# Proteins captured by the ether probe Metro-P3 in Helicobacter pylori 26695, repeat experiment

Metro-P3 is a propargyl ether derivative of metronidazole carrying an alkyne handle; like the parent drug it is a 5-nitroimidazole that is reductively activated inside the bacterium to cysteine-reactive species. Live H. pylori cells were treated with Metro-P3 or solvent, and labelled proteins were clicked to biotin azide, enriched on avidin and identified by label-free mass spectrometry.

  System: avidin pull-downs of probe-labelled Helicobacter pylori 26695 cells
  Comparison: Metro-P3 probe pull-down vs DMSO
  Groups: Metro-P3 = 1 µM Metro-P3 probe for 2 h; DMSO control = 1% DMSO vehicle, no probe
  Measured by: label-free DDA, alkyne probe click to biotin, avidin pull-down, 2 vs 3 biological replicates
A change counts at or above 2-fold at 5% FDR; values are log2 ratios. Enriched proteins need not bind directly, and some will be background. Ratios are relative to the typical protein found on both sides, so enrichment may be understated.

Of 754 proteins tested, 3 were enriched.

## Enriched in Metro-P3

| Symbol | Accession | Protein | Log2 fold change | Same direction in |
| --- | --- | --- | --- | --- |
| tpx | O25151 | Thiol peroxidase | +4.2 | 2/2 |
| copP | Q48271 | COP-associated protein | +1.6 | 2/2 |
| groEL | P42383 | Chaperonin GroEL | +1.2 | 2/2 |

Thiol peroxidase is strongly enriched, with the chaperonin GroEL and the copper-associated protein CopP also captured. Thiol peroxidase and GroEL are both part of the bacterium's defence against oxidative stress.